## Bacillus subtilis 2,3-dihydroxybenzoate-AMP ligase (dhbE)

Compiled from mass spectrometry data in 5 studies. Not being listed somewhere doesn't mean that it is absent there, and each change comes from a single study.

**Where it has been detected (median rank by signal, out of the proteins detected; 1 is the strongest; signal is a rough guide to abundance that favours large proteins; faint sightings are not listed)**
pellicle biofilm [no. 330 of 2500 (1 study)]
cultured cells [no. 650 of 1700 (4 studies, 200 to 960)]

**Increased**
Bacillus subtilis 168 cells grown in LB | transition phase vs late exponential phase, wild type | 6.2× (n=4)
Bacillus subtilis 168 cells grown in LB | transition phase vs late exponential phase, ymcA deletion | 2.2× (n=4)
pellicle biofilm of Bacillus subtilis NCIB 3610 | 20 h vs 8 h of biofilm growth | 8.1× (n=3)
pellicle biofilm of Bacillus subtilis NCIB 3610 | 32 h vs 8 h of biofilm growth | 4.8× (n=3)

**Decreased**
Bacillus subtilis cultures grown in LB medium at 37 °C | 15 min at 54 °C vs before heat shock, ymcA deletion | 4.2× (n=3)
Bacillus subtilis cultures grown in LB medium at 37 °C | 30 min at 54 °C vs before heat shock, ymcA deletion | 5.4× (n=3)
Bacillus subtilis cultures grown in LB medium at 37 °C | 60 min at 54 °C vs before heat shock, ymcA deletion | 4.3× (n=3)
Bacillus subtilis cultures grown in LB medium at 37 °C | ymcA deletion vs wild type, 60 min after shift to 54 °C | 3.5× (n=3)
Bacillus subtilis 168 cells grown in LB | ymcA deletion vs wild type, late exponential phase | 2.1× (n=4)